## Cathepsin W (Ctsw) in Mus musculus [P56203]

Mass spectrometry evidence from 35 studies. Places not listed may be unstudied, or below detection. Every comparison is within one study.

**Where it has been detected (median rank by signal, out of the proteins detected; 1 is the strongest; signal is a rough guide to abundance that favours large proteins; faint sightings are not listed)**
- natural killer cells [no. 900 of 4600 (2 studies, 760 to 1000)]
- blood myeloid cells [no. 1500 of 6000 (1 study)]
- γδT17 cells [no. 1700 of 6100 (1 study)]
- spleen T cells [no. 1400 of 3300 (1 study)]
- activated splenocytes [no. 1700 of 5000 (1 study)]
- CD8+ T cells [no. 2000 of 6700 (8 studies, middle half 1700 to 2600)]
- T cells [no. 2500 of 6100 (3 studies, 970 to 2800)]
- induced regulatory T cells [no. 2000 of 3800 (1 study)]
- cytotoxic T cells [no. 2900 of 6600 (5 studies, 1400 to 3300)]
- intestine [no. 1800 of 2600 (1 study)]
- T-cell blasts [no. 2800 of 4100 (1 study)]
- CD4+ T cells [no. 3800 of 7400 (2 studies, 3400 to 4100)]
- spleen [no. 4900 of 8100 (3 studies, 3700 to 5000)]

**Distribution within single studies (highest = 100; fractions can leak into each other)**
- fractions of 4T1 cells: small extracellular vesicles 100, motile vesicles 72, blebbisomes 23, large extracellular vesicles 14, down to 2800 g pellet 13

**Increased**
- splenic follicular B cells from mice, sorted and activated in culture with anti-IgM and IL-4 for 24 h; Myc knockout vs control: 3.3-fold (n=3)
- spleen of C57BL/6J mice; 4 weeks vs 1 week of age: quantified only in 4 weeks (n=10)
- in vitro differentiated Th17 cells from mouse; activin A vs control: 1.4-fold (n=6)

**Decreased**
- primary CD4+ T cells from mice transduced with a Foxk1 vector vs primary CD4+ T cells from mice transduced with an empty vector; FOXK1 overexpression vs empty vector, non-stimulated: 1.6-fold (n=4)
- primary CD4+ T cells from mice transduced with a Foxk1 vector vs primary CD4+ T cells from mice transduced with an empty vector; FOXK1 overexpression vs empty vector, both activated with CD3/CD28 for 48 h: 1.6-fold (n=4)
- CD8 T cells from spleen of mice; Ant2 knockout vs wild type: quantified only in Wild type (n=5)
- CD8+ T cells from wild-type mice; CD3/CD28 stimulation for 48 h vs not stimulated, Foxk1 knockout: 2.9-fold (n=4)
- in vitro activated cytotoxic T lymphocytes from mouse, maintained in IL-2; Usp30 knockout vs wild type, IL-2 maintained: 2.1-fold (n=4)
- in vitro activated cytotoxic T lymphocytes from mouse, maintained in IL-2; Usp30 knockout vs wild type, both restimulated with anti-CD3 for 4.5 h: 2-fold (n=4)
- in vitro activated cytotoxic T lymphocytes from mouse, maintained in IL-2; Usp30 knockout vs wild type, both restimulated with anti-CD3 for 4.5 h plus cycloheximide: 2.6-fold (n=4)
- in vitro activated cytotoxic T lymphocytes from mouse, maintained in IL-2; cycloheximide vs none, during 4.5 h anti-CD3 restimulation, Usp30 knockout: 1.8-fold (n=4)
- mouse cytotoxic T lymphocytes (CD8+ effector T cells) expanded in culture; anti-CD3 restimulation (4.5 h) vs IL-2 maintained unstimulated, both untreated: 1.7-fold (n=4)
- murine T cells; IRE1 knockout vs wild type: 1.8-fold (n=3)

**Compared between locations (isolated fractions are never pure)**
- extracellular vesicles from mouse 4T1 breast cancer cells; MoVes vs large EVs: 4.4-fold higher (n=3)
- Mus musculus T-cell blasts; TIS vs parental cell lysate: 5.9-fold higher (n=3)